== Macaca mulatta Annexin (ANXA2) [F7H0C7] ==

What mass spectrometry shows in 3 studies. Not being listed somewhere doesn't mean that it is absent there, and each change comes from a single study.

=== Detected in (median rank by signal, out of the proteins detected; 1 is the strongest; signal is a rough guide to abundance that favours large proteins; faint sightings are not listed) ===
seminal plasma [#290 of 1600 (1 study)]
entorhinal cortex [#540 of 1300 (1 study)]
dorsolateral prefrontal cortex [#620 of 1100 (1 study)]
primary visual cortex [#820 of 1200 (1 study)]

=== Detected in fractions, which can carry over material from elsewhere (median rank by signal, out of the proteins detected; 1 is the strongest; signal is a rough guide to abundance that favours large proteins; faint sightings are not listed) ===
amniotic fluid, depleted of abundant proteins [#180 of 1300 (1 study)]